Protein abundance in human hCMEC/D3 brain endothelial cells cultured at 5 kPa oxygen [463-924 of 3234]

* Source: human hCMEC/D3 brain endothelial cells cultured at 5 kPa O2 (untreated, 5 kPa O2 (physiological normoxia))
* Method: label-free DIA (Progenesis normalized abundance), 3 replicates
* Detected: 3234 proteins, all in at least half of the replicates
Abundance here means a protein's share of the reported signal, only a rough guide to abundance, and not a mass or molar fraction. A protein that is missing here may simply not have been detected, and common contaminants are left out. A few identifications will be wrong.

Gene name	Protein name	Amount (%)
SF3B1	Splicing factor 3B subunit 1	0.054
NPM1	Nucleophosmin	0.053
ECM1	Extracellular matrix protein 1	0.053
SUCLG2	Succinate--CoA ligase [GDP-forming] subunit beta, mitochondrial	0.053
RPS24	Small ribosomal subunit protein eS24	0.053
PTPRF	Receptor-type tyrosine-protein phosphatase F	0.053
LTA4H	Leukotriene A-4 hydrolase	0.053
MCM3	DNA replication licensing factor MCM3	0.052
LAMTOR1	Ragulator complex protein LAMTOR1	0.052
YWHAH	14-3-3 protein eta	0.052
TPR	Nucleoprotein TPR	0.052
NAP1L4	Nucleosome assembly protein 1-like 4	0.052
ARCN1	Coatomer subunit delta	0.052
HNRNPH2	Heterogeneous nuclear ribonucleoprotein H2	0.052
ANXA3	Annexin A3	0.052
PDHB	Pyruvate dehydrogenase E1 component subunit beta, mitochondrial	0.052
CHD5	Chromodomain-helicase-DNA-binding protein 5	0.052
SLC25A24	Mitochondrial adenyl nucleotide antiporter SLC25A24	0.052
LIN7B	Protein lin-7 homolog B	0.052
TOGARAM1	TOG array regulator of axonemal microtubules protein 1	0.052
CRYBG3	Very large A-kinase anchor protein	0.052
IVD	Isovaleryl-CoA dehydrogenase, mitochondrial	0.051
TMPRSS15	Transmembrane serine protease 15	0.051
ST13P4	Putative protein FAM10A4	0.051
SEPTIN9	Septin-9	0.051
SLC3A2	Amino acid transporter heavy chain SLC3A2	0.051
ACOT9	Acyl-coenzyme A thioesterase 9, mitochondrial	0.051
ALYREF	THO complex subunit 4	0.051
SEMA5A	Semaphorin-5A	0.051
GLO1	Lactoylglutathione lyase	0.051
NUDT5	ADP-sugar pyrophosphatase	0.05
SNRPD3	Small nuclear ribonucleoprotein Sm D3	0.05
SEC23A	Protein transport protein Sec23A	0.05
GOLGA3	Golgin subfamily A member 3	0.05
DDX21	Nucleolar RNA helicase 2	0.05
EIF2AK2	Interferon-induced, double-stranded RNA-activated protein kinase	0.05
ZYX	Zyxin	0.05
PABPC3	Polyadenylate-binding protein 3	0.05
TOP2A	DNA topoisomerase 2-alpha	0.05
FLII	Protein flightless-1 homolog	0.05
MAP7D1	MAP7 domain-containing protein 1	0.05
FABP5	Fatty acid-binding protein 5	0.05
PLIN3	Perilipin-3	0.05
EPB41	Erythrocyte membrane protein band 4.1	0.049
NUP93	Nuclear pore complex protein Nup93	0.049
BLTP1	Bridge-like lipid transfer protein family member 1	0.049
HSPE1	10 kDa heat shock protein, mitochondrial	0.049
EIF3C/EIF3CL	Eukaryotic translation initiation factor 3 subunit C	0.049
CFL2	Cofilin-2	0.049
FXR1	RNA-binding protein FXR1	0.049
HSPA4	Heat shock 70 kDa protein 4	0.049
HSP90AB4P	Putative heat shock protein HSP 90-beta 4	0.049
EHD2	EH domain-containing protein 2	0.049
ARL6IP5	PRA1 family protein 3	0.048
OXCT1	Succinyl-CoA:3-ketoacid coenzyme A transferase 1, mitochondrial	0.048
TMEM43	Transmembrane protein 43	0.048
ACO2	Aconitate hydratase, mitochondrial	0.048
KALRN	Kalirin	0.048
SMC2	Structural maintenance of chromosomes protein 2	0.048
ACTR2	Actin-related protein 2	0.048
RPS7	Small ribosomal subunit protein eS7	0.048
ACTR1A	Alpha-centractin	0.048
BCLAF1	Bcl-2-associated transcription factor 1	0.048
QSER1	Glutamine and serine-rich protein 1	0.048
YAP1	Transcriptional coactivator YAP1	0.048
EIF2S3/EIF2S3B	Eukaryotic translation initiation factor 2 subunit 3	0.048
CTTN	Src substrate cortactin	0.048
SAFB2	Scaffold attachment factor B2	0.048
MORF4L1	Mortality factor 4-like protein 1	0.047
ERO1A	ERO1-like protein alpha	0.047
IGF2R	Cation-independent mannose-6-phosphate receptor	0.047
PRMT1	Protein arginine N-methyltransferase 1	0.047
IPO5	Importin-5	0.047
NONO	Non-POU domain-containing octamer-binding protein	0.047
ANXA11	Annexin A11	0.047
MYH11	Myosin-11	0.047
ACAT1	Acetyl-CoA acetyltransferase, mitochondrial	0.047
CRK	Adapter molecule crk	0.047
SLK	STE20-like serine/threonine-protein kinase	0.046
TMEM165	Putative divalent cation/proton antiporter TMEM165	0.046
TRAP1	Heat shock protein 75 kDa, mitochondrial	0.046
SF1	Splicing factor 1	0.046
PEBP1	Phosphatidylethanolamine-binding protein 1	0.046
AP2B1	AP-2 complex subunit beta	0.046
BAG2	BAG family molecular chaperone regulator 2	0.046
MPRIP	Myosin phosphatase Rho interacting protein	0.046
CAMTA1	Calmodulin-binding transcription activator 1	0.046
CEP192	Centrosomal protein of 192 kDa	0.046
PML	Protein PML	0.046
COPG1	Coatomer subunit gamma-1	0.046
ULK1	Serine/threonine-protein kinase ULK1	0.046
LAMP1	Lysosome-associated membrane glycoprotein 1	0.045
RPL5	Large ribosomal subunit protein uL18	0.045
MRPS23	Small ribosomal subunit protein mS23	0.045
ITGA3	Integrin alpha-3	0.045
MYO10	Unconventional myosin-X	0.045
RPL30	Large ribosomal subunit protein eL30	0.045
PRPF31	U4/U6 small nuclear ribonucleoprotein Prp31	0.045
PUF60	Poly(U)-binding-splicing factor PUF60	0.045
CORO1C	Coronin-1C	0.045
CEP68	Centrosomal protein 68	0.045
PSMD13	26S proteasome non-ATPase regulatory subunit 13	0.045
PPP6C	Serine/threonine-protein phosphatase 6 catalytic subunit	0.045
ANP32CP/ANP32A	Putative uncharacterized protein ANP32CP	0.045
CAD	Multifunctional protein CAD	0.045
OBSCN	Obscurin, cytoskeletal calmodulin and titin-interacting RhoGEF	0.045
PYGL	Glycogen phosphorylase, liver form	0.044
ASPH	Aspartyl/asparaginyl beta-hydroxylase	0.044
ARHGAP4	Rho GTPase-activating protein 4	0.044
NAT10	RNA cytidine acetyltransferase	0.044
VAPB	Vesicle-associated membrane protein-associated protein B/C	0.044
RPL12	Large ribosomal subunit protein uL11	0.044
DCTN2	Dynactin subunit 2	0.044
MYH1	Myosin-1	0.044
ST13/ST13P5	Hsc70-interacting protein	0.044
FLOT2	Flotillin-2	0.044
RPP40	Ribonuclease P protein subunit p40	0.044
OSGIN1	Oxidative stress-induced growth inhibitor 1	0.044
AK2	Adenylate kinase 2, mitochondrial	0.044
COLGALT1	Procollagen galactosyltransferase 1	0.044
MSH6	DNA mismatch repair protein Msh6	0.044
HNRNPR	Heterogeneous nuclear ribonucleoprotein R	0.044
RAB14	Ras-related protein Rab-14	0.044
NAGK	N-acetyl-D-glucosamine kinase	0.044
POLN	DNA polymerase nu	0.044
CACYBP	Calcyclin-binding protein	0.043
PGAM5	Serine/threonine-protein phosphatase PGAM5, mitochondrial	0.043
SURF4	Surfeit locus protein 4	0.043
ARPC1B	Actin-related protein 2/3 complex subunit 1B	0.043
SRP72	Signal recognition particle subunit SRP72	0.043
MNS1	Meiosis-specific nuclear structural protein 1	0.043
GNB2	Guanine nucleotide-binding protein G(I)/G(S)/G(T) subunit beta-2	0.043
GPBP1L1	Vasculin-like protein 1	0.043
DHFR/DHFR2	Dihydrofolate reductase	0.043
COPB1	Coatomer subunit beta	0.043
RPL18A	Large ribosomal subunit protein eL20	0.043
AASS	Alpha-aminoadipic semialdehyde synthase, mitochondrial	0.043
DMXL1	DmX-like protein 1	0.043
ATP6V1B2	V-type proton ATPase subunit B, brain isoform	0.043
SMC1A	Structural maintenance of chromosomes protein 1A	0.043
EIF3B	Eukaryotic translation initiation factor 3 subunit B	0.043
GMPS	GMP synthase [glutamine-hydrolyzing]	0.043
SEPTIN4	Septin-4	0.042
INPP5B	Type II inositol 1,4,5-trisphosphate 5-phosphatase	0.042
EIF2S2	Eukaryotic translation initiation factor 2 subunit 2	0.042
SLC16A3	Monocarboxylate transporter 4	0.042
MARS1	Methionine--tRNA ligase, cytoplasmic	0.042
ASH2L	Set1/Ash2 histone methyltransferase complex subunit ASH2	0.042
CYFIP1	Cytoplasmic FMR1-interacting protein 1	0.042
HIBADH	3-hydroxyisobutyrate dehydrogenase, mitochondrial	0.042
GARS1	Glycine--tRNA ligase	0.042
NUTF2	Nuclear transport factor 2	0.042
ALDH18A1	Delta-1-pyrroline-5-carboxylate synthase	0.042
PYGB	Glycogen phosphorylase, brain form	0.042
PABPC4	Polyadenylate-binding protein 4	0.042
STT3B	Dolichyl-diphosphooligosaccharide--protein glycosyltransferase subunit STT3B	0.041
SCP2	Sterol carrier protein 2	0.041
TRPM3	Transient receptor potential cation channel subfamily M member 3	0.041
CC2D1A	Coiled-coil and C2 domain-containing protein 1A	0.041
MYPN	Myopalladin	0.041
LRRK2	Leucine-rich repeat serine/threonine-protein kinase 2	0.041
IDH2	Isocitrate dehydrogenase [NADP], mitochondrial	0.041
TUBB	Tubulin beta chain	0.041
KAT2A	Histone acetyltransferase KAT2A	0.041
SERBP1	SERPINE1 mRNA-binding protein 1	0.041
TXNRD1	Thioredoxin reductase 1, cytoplasmic	0.041
SNRPA1	U2 small nuclear ribonucleoprotein A'	0.041
EIF3D	Eukaryotic translation initiation factor 3 subunit D	0.041
GOLT1B	Vesicle transport protein GOT1B	0.041
RECQL	ATP-dependent DNA helicase Q1	0.041
TOR1AIP1	Torsin-1A-interacting protein 1	0.041
SF3A1	Splicing factor 3A subunit 1	0.041
GNAI2	Guanine nucleotide-binding protein G(i) subunit alpha-2	0.041
RPL35A	Large ribosomal subunit protein eL33	0.041
FKBP3	Peptidyl-prolyl cis-trans isomerase FKBP3	0.04
HYOU1	Hypoxia up-regulated protein 1	0.04
HK1	Hexokinase-1	0.04
CBR1	Carbonyl reductase [NADPH] 1	0.04
NASP	Nuclear autoantigenic sperm protein	0.04
RAB13	Ras-related protein Rab-13	0.04
RRM2	Ribonucleoside-diphosphate reductase subunit M2	0.04
RXRB	Retinoic acid receptor RXR-beta	0.04
DTX3L	E3 ubiquitin-protein ligase DTX3L	0.04
MCM5	DNA replication licensing factor MCM5	0.04
RASA1	Ras GTPase-activating protein 1	0.04
HSPB1	Heat shock protein beta-1	0.04
DUT	Deoxyuridine 5'-triphosphate nucleotidohydrolase, mitochondrial	0.04
TARS1	Threonine--tRNA ligase 1, cytoplasmic	0.04
OTUD4	OTU domain-containing protein 4	0.04
PSMD11	26S proteasome non-ATPase regulatory subunit 11	0.04
SFXN3	Sideroflexin-3	0.04
PPME1	Protein phosphatase methylesterase 1	0.04
ME2	NAD-dependent malic enzyme, mitochondrial	0.04
PSMB2	Proteasome subunit beta type-2	0.04
CAND1	Cullin-associated NEDD8-dissociated protein 1	0.04
KIF5B	Kinesin-1 heavy chain	0.039
PMPCB	Mitochondrial-processing peptidase subunit beta	0.039
EEA1	Early endosome antigen 1	0.039
MKI67	Proliferation marker protein Ki-67	0.039
HMGA1	High mobility group protein HMG-I/HMG-Y	0.039
SSB	Lupus La protein	0.039
RNPEP	Aminopeptidase B	0.039
CRNKL1	Crooked neck-like protein 1	0.039
CAPNS1/CAPNS2	Calpain small subunit 1	0.039
MTCH2	Mitochondrial carrier homolog 2	0.039
LIMA1	LIM domain and actin-binding protein 1	0.039
ARPC2	Actin-related protein 2/3 complex subunit 2	0.039
IFI16	Gamma-interferon-inducible protein 16	0.039
DDX1	ATP-dependent RNA helicase DDX1	0.039
NEIL3	Endonuclease 8-like 3	0.039
CTNND1	Catenin delta-1	0.039
ATP5PB	ATP synthase peripheral stalk subunit b, mitochondrial	0.039
ACAT2	Acetyl-CoA acetyltransferase, cytosolic	0.038
MX2	Interferon-induced GTP-binding protein Mx2	0.038
ATAD3A	ATPase family AAA domain-containing protein 3A	0.038
PRPF8	Pre-mRNA-processing-splicing factor 8	0.038
UQCRFS1/UQCRFS1P1	Cytochrome b-c1 complex subunit Rieske, mitochondrial	0.038
SCARB2	Lysosome membrane protein 2	0.038
RARS1	Arginine--tRNA ligase, cytoplasmic	0.038
RSL1D1	Ribosomal L1 domain-containing protein 1	0.038
IARS2	Isoleucine--tRNA ligase, mitochondrial	0.038
SRSF2/SRSF8	Serine/arginine-rich splicing factor 2	0.038
PSMA1	Proteasome subunit alpha type-1	0.038
CMPK2	UMP-CMP kinase 2, mitochondrial	0.038
TNPO2	Transportin-2	0.038
PSMC2	26S proteasome regulatory subunit 7	0.038
HMGB1	High mobility group protein B1	0.038
SNRPD1	Small nuclear ribonucleoprotein Sm D1	0.038
TBK1	Serine/threonine-protein kinase TBK1	0.038
ATP1A2	Sodium/potassium-transporting ATPase subunit alpha-2	0.038
PSMC3	26S proteasome regulatory subunit 6A	0.038
RAB1A	Ras-related protein Rab-1A	0.038
GOLGA4	Golgin subfamily A member 4	0.038
AKAP8L	A-kinase anchor protein 8-like	0.038
SRP19	Signal recognition particle 19 kDa protein	0.037
RAB5C	Ras-related protein Rab-5C	0.037
IDH1	Isocitrate dehydrogenase [NADP] cytoplasmic	0.037
FTH1	Ferritin heavy chain	0.037
ESD	S-formylglutathione hydrolase	0.037
NCAPH2	Condensin-2 complex subunit H2	0.037
SLC25A10	Mitochondrial dicarboxylate carrier	0.037
SALL1	Sal-like protein 1	0.037
ESYT1	Extended synaptotagmin-1	0.037
NRXN1	Neurexin-1	0.037
RPA1	Replication protein A 70 kDa DNA-binding subunit	0.037
UTY	[histone H3]-trimethyl-L-lysine(27) demethylase	0.037
IPO7	Importin-7	0.037
SRPRB	Signal recognition particle receptor subunit beta	0.036
ACACA	Acetyl-CoA carboxylase 1	0.036
SNX1	Sorting nexin-1	0.036
MAT1A	S-adenosylmethionine synthase isoform type-1	0.036
SLC25A1	Tricarboxylate transport protein, mitochondrial	0.036
LAMA2	Laminin subunit alpha-2	0.036
ATP6V1A	V-type proton ATPase catalytic subunit A	0.036
TMPO	Lamina-associated polypeptide 2, isoform alpha	0.036
DSCAM	Cell adhesion molecule DSCAM	0.036
MLEC	Malectin	0.036
NCOR2	Nuclear receptor corepressor 2	0.036
MAPRE1	Microtubule-associated protein RP/EB family member 1	0.036
ETFA	Electron transfer flavoprotein subunit alpha, mitochondrial	0.036
SF3B2	Splicing factor 3B subunit 2	0.036
APEX1	DNA repair nuclease/redox regulator APEX1	0.036
LBR	Delta(14)-sterol reductase LBR	0.036
COG4	Conserved oligomeric Golgi complex subunit 4	0.036
TSN	Translin	0.036
PAK2	Serine/threonine-protein kinase PAK 2	0.036
RPS5	Small ribosomal subunit protein uS7	0.036
LRPPRC	Leucine-rich PPR motif-containing protein, mitochondrial	0.036
GAPVD1	GTPase-activating protein and VPS9 domain-containing protein 1	0.035
MRPL39	Large ribosomal subunit protein mL39	0.035
CSNK2A1	Casein kinase II subunit alpha	0.035
CRMP1	Dihydropyrimidinase-related protein 1	0.035
CROCC	Rootletin	0.035
UBE2N/UBE2NL	Ubiquitin-conjugating enzyme E2 N	0.035
EXOSC4	Exosome complex component RRP41	0.035
ERH	Enhancer of rudimentary homolog	0.035
OAS2	2'-5'-oligoadenylate synthase 2	0.035
OLA1	Obg-like ATPase 1	0.035
DNAJB4	DnaJ homolog subfamily B member 4	0.035
PARP9	Protein mono-ADP-ribosyltransferase PARP9	0.035
MINDY4B	Inactive ubiquitin carboxyl-terminal hydrolase MINDY-4B	0.035
VAPA	Vesicle-associated membrane protein-associated protein A	0.035
CFAP92	Cilia and flagella associated protein 92 (putative)	0.035
PRPH	Peripherin	0.035
GBE1	1,4-alpha-glucan-branching enzyme	0.034
STMN1	Stathmin	0.034
HEATR1	HEAT repeat-containing protein 1	0.034
APC	Adenomatous polyposis coli protein	0.034
KHSRP	Far upstream element-binding protein 2	0.034
FILIP1	Filamin-A-interacting protein 1	0.034
SCRN1	Secernin-1	0.034
DDX24	ATP-dependent RNA helicase DDX24	0.034
DNAH10	Dynein axonemal heavy chain 10	0.034
NPEPPS/NPEPPSL1	Puromycin-sensitive aminopeptidase	0.034
TACC3	Transforming acidic coiled-coil-containing protein 3	0.034
SYNE1	Spectrin repeat containing nuclear envelope protein 1	0.034
RAD50	DNA repair protein RAD50	0.034
SWAP70	Switch-associated protein 70	0.034
S100A13	Protein S100-A13	0.034
PHLPP1	PH domain leucine-rich repeat-containing protein phosphatase 1	0.034
PALM2AKAP2	PALM2-AKAP2 fusion protein	0.034
FKBP4	Peptidyl-prolyl cis-trans isomerase FKBP4	0.034
EIF4G2	Eukaryotic translation initiation factor 4 gamma 2	0.034
EIF3L	Eukaryotic translation initiation factor 3 subunit L	0.034
STT3A	Dolichyl-diphosphooligosaccharide--protein glycosyltransferase subunit STT3A	0.034
PCNA	Proliferating cell nuclear antigen	0.034
DYNLL1/DYNLL2	Dynein light chain 1, cytoplasmic	0.034
EIF4B	Eukaryotic translation initiation factor 4B	0.034
GSPT1	Eukaryotic peptide chain release factor GTP-binding subunit ERF3A	0.034
ERAP1	Endoplasmic reticulum aminopeptidase 1	0.033
DYNC1H1	Dynein heavy chain, cytosolic	0.033
IMMT	MICOS complex subunit MIC60	0.033
SPG11	Spatacsin	0.033
PSMD1	26S proteasome non-ATPase regulatory subunit 1	0.033
RAP1B/RAP1BL	Ras-related protein Rap-1b	0.033
RBM8A	RNA-binding protein 8A	0.033
RAB18	Ras-related protein Rab-18	0.033
PTPN1	Tyrosine-protein phosphatase non-receptor type 1	0.033
PSMC4	26S proteasome regulatory subunit 6B	0.033
EIF5A/EIF5A2	Eukaryotic translation initiation factor 5A-1	0.033
OSBPL7	Oxysterol-binding protein-related protein 7	0.033
ALS2	Alsin	0.033
IFIT3	Interferon-induced protein with tetratricopeptide repeats 3	0.033
UGP2	UTP--glucose-1-phosphate uridylyltransferase	0.033
PPP2CB	Serine/threonine-protein phosphatase 2A catalytic subunit beta isoform	0.033
EIF4A3	Eukaryotic initiation factor 4A-III	0.033
RPL10/RPL10L	Large ribosomal subunit protein uL16	0.033
BUB3	Mitotic checkpoint protein BUB3	0.033
MICAL2	[F-actin]-monooxygenase MICAL2	0.033
IPO4	Importin-4	0.033
SNRPA	U1 small nuclear ribonucleoprotein A	0.033
CBR3	Carbonyl reductase [NADPH] 3	0.033
PLIN4	Perilipin-4	0.033
EPS15L1	Epidermal growth factor receptor substrate 15-like 1	0.033
DCTN5	Dynactin subunit 5	0.033
IARS1	Isoleucine--tRNA ligase, cytoplasmic	0.032
PSMB8	Proteasome subunit beta type-8	0.032
DAZAP1	DAZ-associated protein 1	0.032
A0A0G2JIE7	Complement C2	0.032
KIF23	Kinesin-like protein KIF23	0.032
PRKACA	cAMP-dependent protein kinase catalytic subunit alpha	0.032
DENND4C	DENN domain-containing protein 4C	0.032
LUC7L3	Luc7-like protein 3	0.032
LAMB1	Laminin subunit beta-1	0.032
PAFAH1B1	Platelet-activating factor acetylhydrolase IB subunit beta	0.032
MRPS31	Small ribosomal subunit protein mS31	0.032
UQCRC1	Cytochrome b-c1 complex subunit 1, mitochondrial	0.032
PSMD12	26S proteasome non-ATPase regulatory subunit 12	0.032
GNS	N-acetylglucosamine-6-sulfatase	0.032
RPL15	Large ribosomal subunit protein eL15	0.032
PSMD2	26S proteasome non-ATPase regulatory subunit 2	0.032
TMOD3	Tropomodulin-3	0.032
NEBL	Nebulette	0.032
DDI2	Protein DDI1 homolog 2	0.032
PEA15	Astrocytic phosphoprotein PEA-15	0.032
CAST	Calpastatin	0.032
HDLBP	Vigilin	0.032
PSMC5	26S proteasome regulatory subunit 8	0.032
CPSF1	Cleavage and polyadenylation specificity factor subunit 1	0.032
HKDC1	Hexokinase HKDC1	0.032
DDB1	DNA damage-binding protein 1	0.032
CUL2	Cullin 2	0.031
STRAP	Serine-threonine kinase receptor-associated protein	0.031
RAB10	Ras-related protein Rab-10	0.031
CAPRIN1	Caprin-1	0.031
XPNPEP1	Xaa-Pro aminopeptidase 1	0.031
SPTBN2	Spectrin beta chain, non-erythrocytic 2	0.031
RAI14	Ankycorbin	0.031
PARP14	Protein mono-ADP-ribosyltransferase PARP14	0.031
IL16	Pro-interleukin-16	0.031
ECE1	Endothelin-converting enzyme 1	0.031
SAR1A	Small COPII coat GTPase SAR1A	0.031
GPRIN1	G protein-regulated inducer of neurite outgrowth 1	0.031
NCAPD2	Condensin complex subunit 1	0.031
OTUB1	Ubiquitin thioesterase OTUB1	0.031
NAIP	Baculoviral IAP repeat-containing protein 1	0.031
KIRREL2	Kin of IRRE-like protein 2	0.031
PNN	Pinin	0.031
PPA1	Inorganic pyrophosphatase	0.031
SEC31A	Protein transport protein Sec31A	0.031
ANXA7	Annexin A7	0.031
RIGI	Antiviral innate immune response receptor RIG-I	0.031
RPS28	Small ribosomal subunit protein eS28	0.031
ARHGAP1	Rho GTPase-activating protein 1	0.031
TIGAR	Fructose-2,6-bisphosphatase TIGAR	0.03
PURB	Transcriptional regulator protein Pur-beta	0.03
FERMT2	Fermitin family homolog 2	0.03
HSD17B4	Peroxisomal multifunctional enzyme type 2	0.03
ERO1B	ERO1-like protein beta	0.03
KTN1	Kinectin	0.03
BSG	Basigin	0.03
SEC11A	Signal peptidase complex catalytic subunit SEC11A	0.03
HMGB2	High mobility group protein B2	0.03
EFTUD2	116 kDa U5 small nuclear ribonucleoprotein component	0.03
XPO1	Exportin-1	0.03
PPP2R2A	Serine/threonine-protein phosphatase 2A 55 kDa regulatory subunit B alpha isoform	0.03
SRPRA	Signal recognition particle receptor subunit alpha	0.03
H1-5	Histone H1.5	0.03
SRRM2	Serine/arginine repetitive matrix protein 2	0.03
PSMB3	Proteasome subunit beta type-3	0.03
NOMO1	BOS complex subunit NOMO1	0.03
ITPRID2	Protein ITPRID2	0.03
ITGA5	Integrin alpha-5	0.029
FNDC3A	Fibronectin type-III domain-containing protein 3A	0.029
PAICS	Bifunctional phosphoribosylaminoimidazole carboxylase/phosphoribosylaminoimidazole succinocarboxamide synthetase	0.029
CYC1	Cytochrome c1, heme protein, mitochondrial	0.029
BLVRA	Biliverdin reductase A	0.029
TMX3	Protein disulfide-isomerase TMX3	0.029
PABPN1	Polyadenylate-binding protein 2	0.029
PDLIM5	PDZ and LIM domain protein 5	0.029
RCC2	Protein RCC2	0.029
SNRPD2	Small nuclear ribonucleoprotein Sm D2	0.029
ATL3	Atlastin-3	0.029
KIT	Mast/stem cell growth factor receptor Kit	0.029
FTL	Ferritin light chain	0.029
LAMB2	Laminin subunit beta-2	0.029
DUSP12	Dual specificity protein phosphatase 12	0.029
LUC7L2	Putative RNA-binding protein Luc7-like 2	0.029
KIFC1	Kinesin-like protein KIFC1	0.029
SEPTIN7	Septin-7	0.029
HLA-B	HLA class I histocompatibility antigen, B alpha chain	0.028
PSMA4	Proteasome subunit alpha type-4	0.028
VASP	Vasodilator-stimulated phosphoprotein	0.028
DES	Desmin	0.028
PICALM	Phosphatidylinositol-binding clathrin assembly protein	0.028
DCC	Netrin receptor DCC	0.028
DNAJC7	DnaJ homolog subfamily C member 7	0.028
NHERF1	Na(+)/H(+) exchange regulatory cofactor NHE-RF1	0.028
RGL3	Ral guanine nucleotide dissociation stimulator like 3	0.028
ENO2	Gamma-enolase	0.028
THRAP3	Thyroid hormone receptor-associated protein 3	0.028
TIMM13	Mitochondrial import inner membrane translocase subunit Tim13	0.028
RANBP2	E3 SUMO-protein ligase RanBP2	0.028
LRRFIP1	Leucine-rich repeat flightless-interacting protein 1	0.028
RAB21	Ras-related protein Rab-21	0.028
ITGAE	Integrin alpha-E	0.028
USP7	Ubiquitin carboxyl-terminal hydrolase 7	0.028
MPDZ	Multiple PDZ domain protein	0.028
PES1	Pescadillo homolog	0.028
ELAVL1	ELAV-like protein 1	0.028
MACF1	Microtubule-actin cross-linking factor 1, isoforms 6/7	0.028
CAPZA2	F-actin-capping protein subunit alpha-2	0.028
ANKRD30B	Ankyrin repeat domain-containing protein 30B	0.028
RNPS1	RNA-binding protein with serine-rich domain 1	0.028
APOL2	Apolipoprotein L2	0.028
SLC25A11	Mitochondrial 2-oxoglutarate/malate carrier protein	0.028
ARHGEF2	Rho guanine nucleotide exchange factor 2	0.028
IDE	Insulin-degrading enzyme	0.028
EEF1D	Elongation factor 1-delta	0.027
CTNNB1	Catenin beta-1	0.027
TDRD5	Tudor domain-containing protein 5	0.027
PALLD	Palladin	0.027
PARP10	Protein mono-ADP-ribosyltransferase PARP10	0.027
KARS1	Lysine--tRNA ligase	0.027
AGK	Acylglycerol kinase, mitochondrial	0.027
TAGLN	Transgelin	0.027
DOCK9	Dedicator of cytokinesis protein 9	0.027
VPS35	Vacuolar protein sorting-associated protein 35	0.027
EHD3	EH domain-containing protein 3	0.027
SPCS3	Signal peptidase complex subunit 3	0.027
DDX19A	ATP-dependent RNA helicase DDX19A	0.027
PABPC1	Polyadenylate-binding protein 1	0.027